## acin1b – Apoptotic chromatin condensation inducer 1b, Danio rerio

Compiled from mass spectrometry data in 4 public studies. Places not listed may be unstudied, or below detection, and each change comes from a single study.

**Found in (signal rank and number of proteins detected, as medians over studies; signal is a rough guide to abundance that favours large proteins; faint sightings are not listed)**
- sperm  rank 1300 of 4700 (1 study)
- liver  rank 2700 of 5200 (1 study)
- larval trunk  rank 2900 of 5700 (1 study)
- embryo  rank 2500 of 3800 (1 study)